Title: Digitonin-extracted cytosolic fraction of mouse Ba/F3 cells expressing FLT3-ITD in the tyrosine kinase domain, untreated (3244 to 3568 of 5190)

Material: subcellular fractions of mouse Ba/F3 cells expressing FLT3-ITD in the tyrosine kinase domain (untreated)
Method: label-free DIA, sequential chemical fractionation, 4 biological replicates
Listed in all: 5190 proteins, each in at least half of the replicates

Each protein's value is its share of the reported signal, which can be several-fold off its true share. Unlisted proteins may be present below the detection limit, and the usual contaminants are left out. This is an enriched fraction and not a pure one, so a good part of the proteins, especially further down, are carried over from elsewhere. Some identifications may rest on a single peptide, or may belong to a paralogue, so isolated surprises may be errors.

Mediator of DNA damage checkpoint protein 1 (Mdc1): 20 ppm, annotated in: nucleus and chromosome; 3110082I17Rik: 20 ppm; FMR1-interacting protein NUFIP2 (Nufip2): 20 ppm, annotated in: nucleus and cytoplasm; Importin subunit alpha-7 (Kpna6): 20 ppm, annotated in: cytoplasm; Protein zyg-11 homolog B (Zyg11b): 20 ppm; Nicastrin (Ncstn): 20 ppm, annotated in: membrane and cytoplasmic vesicle membrane; Splicing factor, suppressor of white-apricot homolog (Sfswap): 20 ppm, annotated in: nucleus; Serine/threonine-protein phosphatase 2A catalytic subunit beta isoform (Ppp2cb): 20 ppm, annotated in: cytoplasm and nucleus; Dedicator of cytokinesis protein 5 (Dock5): 20 ppm, annotated in: cytoplasm and cell membrane; Integrin beta-2 (Itgb2): 20 ppm, annotated in: cell membrane and membrane raft; Sialate O-acetylesterase (Siae): 20 ppm, annotated in: lysosome and cytoplasm; Tripartite motif-containing protein 3 (Trim3): 20 ppm, annotated in: cytoplasm and early endosome; 3'-5' RNA helicase YTHDC2 (Ythdc2): 20 ppm, annotated in: cytoplasm and perinuclear region; Syntaxin-17 (Stx17): 20 ppm, annotated in: endoplasmic reticulum and smooth endoplasmic reticulum membrane; Dual specificity protein phosphatase 23 (Dusp23): 20 ppm, annotated in: cytoplasm and cytosol; DNA-directed RNA polymerase III subunit RPC6 (Polr3f): 20 ppm, annotated in: nucleus; Cyclin-dependent kinase 5 (Cdk5): 20 ppm, annotated in: nucleus and cytoplasm; DNA-directed RNA polymerase III subunit RPC10 (Polr3k): 20 ppm, annotated in: nucleus; Peroxisomal targeting signal 1 receptor (Pex5): 20 ppm, annotated in: cytoplasm and cytosol; Transforming growth factor beta regulator 1 (Tbrg1): 20 ppm, annotated in: nucleus.
Arf-GAP with Rho-GAP domain, ANK repeat and PH domain-containing protein 1 (Arap1): 20 ppm, annotated in: cytoplasm and Golgi; Active breakpoint cluster region-related protein (Abr): 20 ppm, annotated in: cell projection and dendritic spine; Maternal embryonic leucine zipper kinase (Melk): 20 ppm, annotated in: cell membrane; Rho GTPase-activating protein 10 (Arhgap10): 20 ppm, annotated in: cytoplasm and perinuclear region; Actin-related protein 5 (Actr5): 20 ppm, annotated in: nucleus; Transcription initiation factor TFIID subunit 6 (Taf6): 20 ppm, annotated in: nucleus; H/ACA ribonucleoprotein complex subunit 3 (Nop10): 20 ppm, annotated in: nucleus and nucleolus; E3 ubiquitin-protein ligase HECTD3 (Hectd3): 20 ppm, annotated in: cytoplasm and perinuclear region; Heatr1: 20 ppm; Structural maintenance of chromosomes protein 5 (Smc5): 20 ppm, annotated in: nucleus and chromosome; RNA-binding protein 27 (Rbm27): 20 ppm, annotated in: cytoplasm and nucleus; DNA repair protein XRCC1 (Xrcc1): 20 ppm, annotated in: nucleus and chromosome; Zinc finger RNA-binding protein (Zfr): 20 ppm, annotated in: nucleus and cytoplasm; Nitric oxide synthase-interacting protein (Nosip): 20 ppm, annotated in: cytoplasm and nucleus; Transcription initiation factor TFIID subunit 7 (Taf7): 20 ppm, annotated in: nucleus; Ribosomal biogenesis protein LAS1L (Las1l): 20 ppm, annotated in: nucleus and nucleolus; Sulfite oxidase, mitochondrial (Suox): 20 ppm, annotated in: mitochondrion; PAX3- and PAX7-binding protein 1 (Paxbp1): 20 ppm, annotated in: nucleus; Atlastin-3 (Atl3): 20 ppm, annotated in: endoplasmic reticulum; E3 ubiquitin-protein ligase ZNF598 (Znf598): 20 ppm, annotated in: cytoplasm and cytosol.
RanBP-type and C3HC4-type zinc finger-containing protein 1 (Rbck1): 20 ppm; RISC-loading complex subunit TARBP2 (Tarbp2): 20 ppm, annotated in: cytoplasm and perinuclear region; Beta-2-microglobulin (B2m): 20 ppm, annotated in: secreted; DDB1- and CUL4-associated factor 5 (Dcaf5): 20 ppm; Zc3h7a: 20 ppm; Exocyst complex component 3 (Exoc3): 20 ppm, annotated in: cytoplasm and perinuclear region; E3 ubiquitin-protein ligase ZFP91 (Zfp91): 20 ppm, annotated in: nucleus; PCNA-associated factor (Pclaf): 20 ppm, annotated in: nucleus and cytoplasm; Ral GTPase-activating protein subunit beta (Ralgapb): 20 ppm; Kelch-like protein 22 (Klhl22): 20 ppm, annotated in: cytoplasm and cytosol; Fibronectin type-III domain-containing protein 3A (Fndc3a): 20 ppm, annotated in: Golgi; Sideroflexin-2 (Sfxn2): 20 ppm, annotated in: mitochondrion; Angiopoietin-1 (Angpt1): 19 ppm, annotated in: secreted; RNA-binding protein 42 (Rbm42): 19 ppm, annotated in: nucleus and cytoplasm; Glycogen synthase kinase-3 beta (Gsk3b): 19 ppm, annotated in: cytoplasm and nucleus; tRNA (carboxymethyluridine(34)-5-O)-methyltransferase ALKBH8 (Alkbh8): 19 ppm, annotated in: cytoplasm and nucleus; Serine/threonine-protein kinase TAO1 (Taok1): 19 ppm, annotated in: cytoplasm; Iron-sulfur cluster assembly enzyme ISCU (Iscu): 19 ppm, annotated in: mitochondrion; E3 ubiquitin-protein ligase Hakai (Cbll1): 19 ppm, annotated in: nucleus and nucleoplasm; Cleavage and polyadenylation specificity factor subunit 4 (Cpsf4): 19 ppm, annotated in: nucleus.
Zbtb16: 19 ppm; SR-related and CTD-associated factor 8 (Scaf8): 19 ppm, annotated in: nucleus; EEF1A lysine methyltransferase 2 (Eef1akmt2): 19 ppm, annotated in: cytoplasm and nucleus; Hydroxymethylglutaryl-CoA lyase, mitochondrial (Hmgcl): 19 ppm, annotated in: mitochondrion and peroxisome; RAB11-binding protein RELCH (Relch): 19 ppm, annotated in: recycling endosome and Golgi; Striatin-4 (Strn4): 19 ppm, annotated in: cytoplasm and membrane; 2-oxoglutarate dehydrogenase complex component E1 (Ogdh): 19 ppm, annotated in: mitochondrion and nucleus; Mitogen-activated protein kinase kinase kinase kinase 5 (Map4k5): 19 ppm, annotated in: cytoplasm; Cyclin-dependent kinase 12 (Cdk12): 19 ppm, annotated in: nucleus; NHL repeat-containing protein 3 (Nhlrc3): 19 ppm; Neurolysin, mitochondrial (Nln): 19 ppm, annotated in: mitochondrion and cytoplasm; Ubiquitin carboxyl-terminal hydrolase 16 (Usp16): 19 ppm, annotated in: nucleus and cytoplasm; Oxysterol-binding protein-related protein 9 (Osbpl9): 19 ppm, annotated in: late endosome membrane and Golgi; N-acetylglucosamine-1-phosphodiester alpha-N-acetylglucosaminidase (Nagpa): 19 ppm, annotated in: Golgi; N-alpha-acetyltransferase 40 (Naa40): 19 ppm, annotated in: cytoplasm and nucleus; Kdelc1: 19 ppm; Kelch-like ECH-associated protein 1 (Keap1): 19 ppm, annotated in: cytoplasm and nucleus; Cdc42-interacting protein 4 (Trip10): 19 ppm, annotated in: cytoplasm and cytoskeleton; Soga1: 19 ppm; 1-acylglycerol-3-phosphate O-acyltransferase ABHD5 (Abhd5): 19 ppm, annotated in: cytoplasm and lipid droplet.
Phospholipase DDHD1 (Ddhd1): 19 ppm, annotated in: cytoplasm; Protein CASC3 (Casc3): 19 ppm, annotated in: cytoplasm and perinuclear region; Acyl carrier protein, mitochondrial (Ndufab1): 19 ppm, annotated in: mitochondrion; Claspin (Clspn): 19 ppm, annotated in: nucleus; Transmembrane protein 263 (Tmem263): 19 ppm, annotated in: membrane; 5730455P16Rik: 19 ppm; SCY1-like protein 2 (Scyl2): 19 ppm, annotated in: cytoplasmic vesicle and clathrin-coated vesicle; Bifunctional 3'-5' exonuclease/ATP-dependent helicase WRN (Wrn): 19 ppm, annotated in: nucleus and nucleolus; Zinc finger protein RFP (Trim27): 19 ppm, annotated in: nucleus and cytoplasm; Protein phosphatase inhibitor 2 (Ppp1r2): 19 ppm; Glutathione S-transferase theta-2 (Gstt2): 19 ppm, annotated in: cytoplasm and cytosol; WASH complex subunit 4 (Washc4): 19 ppm, annotated in: early endosome; G-rich sequence factor 1 (Grsf1): 19 ppm, annotated in: mitochondrion; Rapgef6: 19 ppm; Histone-lysine N-methyltransferase SMYD3 (Smyd3): 19 ppm, annotated in: cytoplasm and nucleus; Histone deacetylase 3 (Hdac3): 19 ppm, annotated in: nucleus and chromosome; CCR4-NOT transcription complex subunit 8 (Cnot8): 19 ppm, annotated in: cytoplasm and nucleus; Low-density lipoprotein receptor (Ldlr): 19 ppm, annotated in: cell membrane and membrane; Microtubule-associated protein 1A (Map1a): 19 ppm, annotated in: cytoplasm and cytoskeleton; TRAF-type zinc finger domain-containing protein 1 (Trafd1): 19 ppm.
Vacuolar protein sorting-associated protein 53 homolog (Vps53): 19 ppm, annotated in: Golgi and endosome membrane; General transcription factor 3C polypeptide 1 (Gtf3c1): 19 ppm, annotated in: nucleus; Proline-rich AKT1 substrate 1 (Akt1s1): 19 ppm, annotated in: cytoplasm and cytosol; Transcription factor E3 (Tfe3): 19 ppm, annotated in: cytoplasm and cytosol; Mediator of RNA polymerase II transcription subunit 11 (Med11): 19 ppm, annotated in: nucleus; F-box-like/WD repeat-containing protein TBL1XR1 (Tbl1xr1): 19 ppm, annotated in: nucleus; Suppressor of fused homolog (Sufu): 19 ppm, annotated in: cytoplasm and nucleus; Nuclear distribution protein nudE homolog 1 (Nde1): 19 ppm, annotated in: cytoplasm and cytoskeleton; Serine/threonine-protein kinase MARK2 (Mark2): 19 ppm, annotated in: cell membrane and lateral cell membrane; Kinesin-like protein KIF23 (Kif23): 19 ppm, annotated in: nucleus and cytoplasm; Mitochondrial antiviral-signaling protein (Mavs): 19 ppm, annotated in: mitochondrion and peroxisome; Uridine-cytidine kinase-like 1 (Uckl1): 19 ppm, annotated in: cytoplasm and nucleus; NEDD4 family-interacting protein 1 (Ndfip1): 19 ppm, annotated in: endosome membrane and Golgi; Protein EFR3 homolog A (Efr3a): 19 ppm, annotated in: cell membrane and cytoplasm; Pre-mRNA-splicing factor 38B (Prpf38b): 19 ppm, annotated in: nucleus; WD repeat-containing protein 74 (Wdr74): 19 ppm, annotated in: nucleus and nucleolus; Geranylgeranyl pyrophosphate synthase (Ggps1): 19 ppm, annotated in: cytoplasm and perinuclear region; Probable ATP-dependent RNA helicase DDX41 (Ddx41): 19 ppm, annotated in: nucleus and cytoplasm; SWI/SNF complex subunit SMARCC1 (Smarcc1): 19 ppm, annotated in: nucleus and cytoplasm; Phosphatidylinositol-3,5-bisphosphate 3-phosphatase MTMR2 (Mtmr2): 19 ppm, annotated in: cytoplasm and early endosome membrane.
ATP-dependent RNA helicase DDX55 (Ddx55): 19 ppm, annotated in: nucleus and nucleoplasm; Charged multivesicular body protein 1a (Chmp1a): 19 ppm, annotated in: cytoplasm and endosome membrane; MOB kinase activator 2 (Mob2): 19 ppm, annotated in: nucleus and cytoplasm; Protein aurora borealis (Bora): 19 ppm; DNA polymerase beta (Polb): 19 ppm, annotated in: nucleus and cytoplasm; Leucine-rich repeat-containing protein 41 (Lrrc41): 19 ppm; Protein FAN (Nsmaf): 19 ppm; NAD-dependent protein deacetylase sirtuin-7 (Sirt7): 19 ppm, annotated in: nucleus and nucleolus; Ubiquitin-conjugating enzyme E2 variant 3 (Uevld): 19 ppm; Retinoblastoma-binding protein 5 (Rbbp5): 19 ppm, annotated in: nucleus; Activating signal cointegrator 1 (Trip4): 19 ppm, annotated in: nucleus and cytoplasm; Integrator complex subunit 3 (Ints3): 18 ppm, annotated in: nucleus and cytoplasm; Ectonucleoside triphosphate diphosphohydrolase 5 (Entpd5): 18 ppm, annotated in: endoplasmic reticulum and secreted; Splicing factor 3B subunit 4 (Sf3b4): 18 ppm, annotated in: nucleus; Serine/threonine-protein kinase N2 (Pkn2): 18 ppm, annotated in: cytoplasm and nucleus; Metastasis-associated protein MTA3 (Mta3): 18 ppm, annotated in: nucleus and cytoplasm; tRNA-splicing endonuclease subunit Sen34 (Tsen34): 18 ppm, annotated in: nucleus and nucleolus; TELO2-interacting protein 1 homolog (Tti1): 18 ppm, annotated in: cytoplasm; DnaJ homolog subfamily C member 5 (Dnajc5): 18 ppm, annotated in: cytoplasm and cytosol; High mobility group protein 20A (Hmg20a): 18 ppm, annotated in: nucleus.
Thiamine pyrophosphokinase 1 (Tpk1): 18 ppm; EMILIN-2 (Emilin2): 18 ppm, annotated in: secreted and extracellular space; Cullin-4A (Cul4a): 18 ppm; Interleukin-3 receptor class 2 subunit beta (Csf2rb2): 18 ppm, annotated in: membrane; DnaJ homolog subfamily C member 10 (Dnajc10): 18 ppm, annotated in: endoplasmic reticulum; HAUS augmin-like complex subunit 4 (Haus4): 18 ppm, annotated in: cytoplasm and cytoskeleton; DNA repair protein RAD51 homolog 1 (Rad51): 18 ppm, annotated in: nucleus and cytoplasm; Calcium/calmodulin-dependent protein kinase kinase 2 (Camkk2): 18 ppm, annotated in: nucleus and cytoplasm; Protein FAM76B (Fam76b): 18 ppm, annotated in: nucleus; Intermembrane lipid transfer protein VPS13A (Vps13a): 18 ppm, annotated in: mitochondrion and endoplasmic reticulum; Retinoblastoma-like protein 1 (Rbl1): 18 ppm, annotated in: nucleus; Thioredoxin-like protein 4B (Txnl4b): 18 ppm, annotated in: nucleus; DNA repair and recombination protein RAD54B (Rad54b): 18 ppm, annotated in: nucleus; Survival motor neuron protein (Smn1): 18 ppm, annotated in: nucleus and gem; Arhgap9: 18 ppm; Mediator of RNA polymerase II transcription subunit 10 (Med10): 18 ppm, annotated in: nucleus; Kinetochore protein Nuf2 (Nuf2): 18 ppm, annotated in: nucleus and chromosome; LanC-like protein 2 (Lancl2): 18 ppm, annotated in: nucleus and cytoplasm; Protein AAR2 homolog (Aar2): 18 ppm; Properdin (Cfp): 18 ppm, annotated in: secreted.
Homer protein homolog 1 (Homer1): 18 ppm, annotated in: cytoplasm and postsynaptic density; Mothers against decapentaplegic homolog 4 (Smad4): 18 ppm, annotated in: cytoplasm and nucleus; Cysteine-rich PDZ-binding protein (Cript): 18 ppm, annotated in: cytoplasm and synapse; Spryd3: 18 ppm; Cd3eap: 18 ppm; DNA-dependent protein kinase catalytic subunit (Prkdc): 18 ppm, annotated in: nucleus and nucleolus; Islet cell autoantigen 1 (Ica1): 18 ppm, annotated in: cytoplasm and cytosol; Lysine-specific demethylase 4B (Kdm4b): 18 ppm, annotated in: nucleus; Rac GTPase-activating protein 1 (Racgap1): 18 ppm, annotated in: nucleus and cytoplasm; Serine protease FAM111A (Fam111a): 18 ppm, annotated in: nucleus and chromosome; Protein CIP2A (Cip2a): 18 ppm, annotated in: cytoplasm and chromosome; Guanosine-3',5'-bis(diphosphate) 3'-pyrophosphohydrolase MESH1 (Hddc3): 18 ppm; Geranylgeranyl transferase type-2 subunit beta (Rabggtb): 18 ppm; Cyclin-K (Ccnk): 18 ppm, annotated in: nucleus; Pericentriolar material 1 protein (Pcm1): 18 ppm, annotated in: cytoplasm and cytoskeleton; Nesprin-2 (Syne2): 18 ppm, annotated in: nucleus and sarcoplasmic reticulum membrane; Heat shock factor protein 1 (Hsf1): 18 ppm, annotated in: nucleus and cytoplasm; MAP7 domain-containing protein 1 (Map7d1): 18 ppm, annotated in: cytoplasm and cytoskeleton; Zinc finger CCCH domain-containing protein 14 (Zc3h14): 18 ppm, annotated in: nucleus; Protein FAM91A1 (Fam91a1): 18 ppm, annotated in: Golgi and cytoplasmic vesicle.
Chromosome-associated kinesin KIF4 (Kif4): 18 ppm, annotated in: nucleus and chromosome; Nuclear pore complex protein Nup107 (Nup107): 18 ppm, annotated in: nucleus and nuclear pore complex; CCR4-NOT transcription complex subunit 6-like (Cnot6l): 18 ppm, annotated in: cytoplasm and nucleus; Autophagy-related protein 13 (Atg13): 18 ppm, annotated in: cytoplasm and cytosol; EH domain-binding protein 1-like protein 1 (Ehbp1l1): 18 ppm, annotated in: endosome and recycling endosome; Twisted gastrulation protein homolog 1 (Twsg1): 18 ppm, annotated in: secreted; Nucleoside diphosphate kinase 3 (Nme3): 18 ppm, annotated in: mitochondrion and cytoplasm; WW domain-containing adapter protein with coiled-coil (Wac): 18 ppm, annotated in: nucleus; Lanosterol 14-alpha demethylase (Cyp51a1): 18 ppm, annotated in: endoplasmic reticulum and microsome membrane; Ganglioside GM2 activator (Gm2a): 18 ppm, annotated in: lysosome; Nicotinamide/nicotinic acid mononucleotide adenylyltransferase 3 (Nmnat3): 18 ppm, annotated in: mitochondrion; Target of Myb1 membrane trafficking protein (Tom1): 18 ppm, annotated in: cytoplasm and endosome membrane; SAFB-like transcription modulator (Sltm): 18 ppm, annotated in: nucleus; KICSTOR complex protein SZT2 (Szt2): 18 ppm, annotated in: lysosome and peroxisome; Cytosolic endo-beta-N-acetylglucosaminidase (Engase): 18 ppm, annotated in: cytoplasm and cytosol; KICSTOR complex protein kaptin (Kptn): 18 ppm, annotated in: lysosome and cell projection; Fas apoptotic inhibitory molecule 1 (Faim): 18 ppm, annotated in: cytoplasm; Cytoskeleton-associated protein 2 (Ckap2): 18 ppm, annotated in: cytoplasm and cytoskeleton; Exocyst complex component 6 (Exoc6): 18 ppm, annotated in: cytoplasm and perinuclear region; tRNA (cytidine(32)/guanosine(34)-2'-O)-methyltransferase (Ftsj1): 18 ppm, annotated in: cytoplasm and nucleus.
Hydrocephalus-inducing protein (Hydin): 18 ppm, annotated in: cell projection and cilium; Zinc finger MIZ domain-containing protein 2 (Zmiz2): 18 ppm, annotated in: nucleus; Nuclear factor of activated T-cells, cytoplasmic 2 (Nfatc2): 18 ppm, annotated in: cytoplasm and nucleus; Microtubule-associated protein RP/EB family member 2 (Mapre2): 18 ppm, annotated in: cytoplasm and cytoskeleton; Olfr293: 18 ppm; Engulfment and cell motility protein 2 (Elmo2): 18 ppm, annotated in: cytoplasm and cytosol; Spliceosome-associated protein CWC27 homolog (Cwc27): 18 ppm, annotated in: nucleus; Inhibitor of nuclear factor kappa-B kinase subunit alpha (Chuk): 18 ppm, annotated in: cytoplasm and nucleus; Apoptosis-enhancing nuclease (Aen): 18 ppm, annotated in: nucleus and nucleolus; Embigin (Emb): 18 ppm, annotated in: cell membrane and synapse; Deoxynucleotidyltransferase terminal-interacting protein 2 (Dnttip2): 18 ppm, annotated in: nucleus and nucleolus; Myosin light chain 6B (Myl6b): 18 ppm; Integrator complex subunit 2 (Ints2): 18 ppm, annotated in: nucleus and cytoplasm; Prolyl 3-hydroxylase OGFOD1 (Ogfod1): 18 ppm, annotated in: cytoplasm and nucleus; Rho GTPase-activating protein 19 (Arhgap19): 18 ppm; Glomulin (Glmn): 17 ppm; Syntaxin-7 (Stx7): 17 ppm, annotated in: early endosome membrane; BRCA1-associated protein (Brap): 17 ppm, annotated in: cytoplasm; Lysine-specific demethylase 4C (Kdm4c): 17 ppm, annotated in: nucleus; DDB1- and CUL4-associated factor 13 (Dcaf13): 17 ppm, annotated in: nucleus and nucleolus.
Xylulose kinase (Xylb): 17 ppm; Large subunit GTPase 1 homolog (Lsg1): 17 ppm, annotated in: cytoplasm and endoplasmic reticulum; Tldc1: 17 ppm; Protein regulator of cytokinesis 1 (Prc1): 17 ppm, annotated in: nucleus and cytoplasm; Phosphoethanolamine/phosphocholine phosphatase (Phospho1): 17 ppm, annotated in: extracellular vesicle; Disco-interacting protein 2 homolog B (Dip2b): 17 ppm, annotated in: cell projection and dendrite; STE20-related kinase adapter protein alpha (Strada): 17 ppm, annotated in: nucleus and cytoplasm; ADP-ribosylation factor-like protein 6-interacting protein 4 (Arl6ip4): 17 ppm, annotated in: nucleus and nucleolus; Sphingosine kinase 2 (Sphk2): 17 ppm, annotated in: lysosome and cytoplasm; Ras-related protein Rab-4B (Rab4b): 17 ppm, annotated in: cell membrane and early endosome membrane; Histone-lysine N-methyltransferase SETD2 (Setd2): 17 ppm, annotated in: nucleus and chromosome; Regulation of nuclear pre-mRNA domain-containing protein 2 (Rprd2): 17 ppm; Nuclear exosome regulator NRDE2 (Nrde2): 17 ppm, annotated in: nucleus and nucleolus; HEAT repeat-containing protein 5A (Heatr5a): 17 ppm; CD48 antigen (Cd48): 17 ppm, annotated in: cell membrane and membrane raft; ATP-dependent DNA helicase Q4 (Recql4): 17 ppm, annotated in: cytoplasm and nucleus; Transcriptional regulator ATRX (Atrx): 17 ppm, annotated in: nucleus and chromosome; Peptidyl-prolyl cis-trans isomerase FKBP8 (Fkbp8): 17 ppm, annotated in: mitochondrion; CKLF-like MARVEL transmembrane domain-containing protein 7 (Cmtm7): 17 ppm, annotated in: membrane; Pre-mRNA-splicing factor SLU7 (Slu7): 17 ppm, annotated in: nucleus and cytoplasm.
Kelch-like protein 2 (Klhl2): 17 ppm, annotated in: cytoplasm and cytoskeleton; Torsin-1A (Tor1a): 17 ppm, annotated in: endoplasmic reticulum and nucleus; NGFI-A-binding protein 1 (Nab1): 17 ppm, annotated in: nucleus; G/T mismatch-specific thymine DNA glycosylase (Tdg): 17 ppm, annotated in: nucleus; 4930430F08Rik: 17 ppm; Small kinetochore-associated protein (Knstrn): 17 ppm, annotated in: nucleus and chromosome; Tbc1d22b: 17 ppm; Glutamine synthetase (Glul): 17 ppm, annotated in: cytoplasm and cytosol; Apolipoprotein B receptor (Apobr): 17 ppm, annotated in: cell membrane; U7 snRNA-associated Sm-like protein LSm10 (Lsm10): 17 ppm, annotated in: nucleus; Zinc finger CCCH domain-containing protein 18 (Zc3h18): 17 ppm, annotated in: nucleus; Glycerol kinase (Gk): 17 ppm, annotated in: mitochondrion and nucleus; WD and tetratricopeptide repeats protein 1 (Wdtc1): 17 ppm; Src-like-adapter 2 (Sla2): 17 ppm, annotated in: cytoplasm and cell membrane; Pinin (Pnn): 17 ppm, annotated in: nucleus and cell junction; Phosphatidylinositol 5-phosphate 4-kinase type-2 beta (Pip4k2b): 17 ppm, annotated in: endoplasmic reticulum and cell membrane; Protein S100-A1 (S100a1): 17 ppm, annotated in: cytoplasm and sarcoplasmic reticulum; DALR anticodon-binding domain-containing protein 3 (Dalrd3): 17 ppm; Liprin-alpha-3 (Ppfia3): 17 ppm, annotated in: cytoplasm and cytoplasmic vesicle; Epidermal growth factor receptor kinase substrate 8 (Eps8): 17 ppm, annotated in: cytoplasm and cell cortex.
Alpha-tocopherol transfer protein-like (Ttpal): 17 ppm; Rbm6: 17 ppm; Taf15: 17 ppm; RNA-binding protein 38 (Rbm38): 17 ppm, annotated in: cytoplasm and cytosol; Mediator of RNA polymerase II transcription subunit 25 (Med25): 17 ppm, annotated in: nucleus; E3 ubiquitin-protein ligase RNF123 (Rnf123): 17 ppm, annotated in: cytoplasm; Helicase ARIP4 (Rad54l2): 17 ppm, annotated in: nucleus; Sialidase-1 (Neu1): 17 ppm, annotated in: lysosome and cell membrane; RNA-binding protein 47 (Rbm47): 17 ppm, annotated in: nucleus and cytoplasm; Phosphomannomutase 1 (Pmm1): 17 ppm, annotated in: cytoplasm; TBC1 domain family member 8B (Tbc1d8b): 17 ppm, annotated in: cytoplasm and cytosol; Ras-related protein Rab-18 (Rab18): 17 ppm, annotated in: endoplasmic reticulum and Golgi; Ubiquitin-like-conjugating enzyme ATG10 (Atg10): 17 ppm, annotated in: cytoplasm; Atrophin-1 (Atn1): 17 ppm, annotated in: cytoplasm and perinuclear region; Persulfide dioxygenase ETHE1, mitochondrial (Ethe1): 17 ppm, annotated in: cytoplasm and nucleus; Lysosomal acid phosphatase (Acp2): 17 ppm, annotated in: lysosome; 3-hydroxyisobutyryl-CoA hydrolase, mitochondrial (Hibch): 17 ppm, annotated in: mitochondrion; N-acylglucosamine 2-epimerase (Renbp): 17 ppm; THO complex subunit 6 homolog (Thoc6): 17 ppm, annotated in: nucleus; Gm6133: 17 ppm.
Chromodomain-helicase-DNA-binding protein 1-like (Chd1l): 17 ppm, annotated in: nucleus and chromosome; Torsin-3A (Tor3a): 17 ppm, annotated in: cytoplasm and endoplasmic reticulum; Zinc finger FYVE domain-containing protein 1 (Zfyve1): 17 ppm, annotated in: Golgi and endoplasmic reticulum; THO complex subunit 7 homolog (Thoc7): 17 ppm, annotated in: cytoplasm and nucleus; Spermatogenesis-associated serine-rich protein 2 (Spats2): 17 ppm, annotated in: cytoplasm; Leucine-rich repeat-containing protein 58 (Lrrc58): 17 ppm; Alpha-mannosidase 2x (Man2a2): 17 ppm, annotated in: Golgi; Guanine nucleotide exchange factor subunit RIC1 (Ric1): 17 ppm, annotated in: cytoplasm and cytosol; RelA-associated inhibitor (Ppp1r13l): 17 ppm, annotated in: cytoplasm and nucleus; von Hippel-Lindau disease tumor suppressor (Vhl): 17 ppm, annotated in: cytoplasm and cell membrane; Prolyl endopeptidase-like (Prepl): 16 ppm, annotated in: cytoplasm and cytosol; Bcl-2-like protein 1 (Bcl2l1): 16 ppm, annotated in: mitochondrion and nucleus; P2X purinoceptor 1 (P2rx1): 16 ppm, annotated in: cell membrane; Protein DBF4 homolog A (Dbf4): 16 ppm, annotated in: nucleus; Mediator of RNA polymerase II transcription subunit 18 (Med18): 16 ppm, annotated in: nucleus; tRNA (guanine(27)-N(2))-dimethyltransferase (Trmt1l): 16 ppm, annotated in: nucleus and nucleolus; Beta-parvin (Parvb): 16 ppm, annotated in: cell junction and focal adhesion; Transcription factor ETV6 (Etv6): 16 ppm, annotated in: nucleus; E3 ubiquitin-protein ligase makorin-2 (Mkrn2): 16 ppm, annotated in: cytoplasm and nucleus; General transcription and DNA repair factor IIH helicase/translocase subunit XPB (Ercc3): 16 ppm, annotated in: nucleus.
Vacuolar protein sorting-associated protein 18 homolog (Vps18): 16 ppm, annotated in: late endosome membrane and lysosome; E3 ubiquitin-protein ligase RNF25 (Rnf25): 16 ppm, annotated in: cytoplasm; Receptor-type tyrosine-protein phosphatase eta (Ptprj): 16 ppm, annotated in: cell membrane and cell projection; Mettl27: 16 ppm; Oxaloacetate tautomerase FAHD1, mitochondrial (Fahd1): 16 ppm, annotated in: mitochondrion and cytoplasm; Golgin subfamily A member 4 (Golga4): 16 ppm, annotated in: cytoplasm and Golgi; Neutral ceramidase (Asah2): 16 ppm, annotated in: cell membrane and membrane raft; Serine/threonine-protein kinase RIO2 (Riok2): 16 ppm, annotated in: cytoplasm; Tudor-interacting repair regulator protein (Nudt16l1): 16 ppm, annotated in: nucleus; Lysine-specific demethylase 9 (Rsbn1): 16 ppm, annotated in: nucleus; Nuclear receptor subfamily 1 group I member 3 (Nr1i3): 16 ppm, annotated in: nucleus and cytoplasm; Scaffold attachment factor B2 (Safb2): 16 ppm, annotated in: cytoplasm and nucleus; Oxidized purine nucleoside triphosphate hydrolase (Nudt1): 16 ppm, annotated in: cytoplasm and nucleus; Dual specificity protein kinase CLK3 (Clk3): 16 ppm, annotated in: nucleus and cytoplasm; Dynactin subunit 5 (Dctn5): 16 ppm, annotated in: cytoplasm and cytoskeleton; FERM domain-containing protein 8 (Frmd8): 16 ppm, annotated in: cytoplasm and cytosol; Complement component receptor 1-like protein (Cr1l): 16 ppm, annotated in: membrane; ADP-ribosylation factor-binding protein GGA2 (Gga2): 16 ppm, annotated in: Golgi and endosome membrane; Checkpoint protein HUS1 (Hus1): 16 ppm, annotated in: nucleus and cytoplasm; Arf-GAP with GTPase, ANK repeat and PH domain-containing protein 2 (Agap2): 16 ppm, annotated in: cytoplasm and nucleus.
BLOC-2 complex member HPS5 (Hps5): 16 ppm, annotated in: cytoplasm and cytosol; GA-binding protein subunit beta-2 (Gabpb2): 16 ppm, annotated in: nucleus; Protein KHNYN (Khnyn): 16 ppm; Eukaryotic translation initiation factor 4E transporter (Eif4enif1): 16 ppm, annotated in: cytoplasm and nucleus; H/ACA ribonucleoprotein complex non-core subunit NAF1 (Naf1): 16 ppm, annotated in: cytoplasm and nucleus.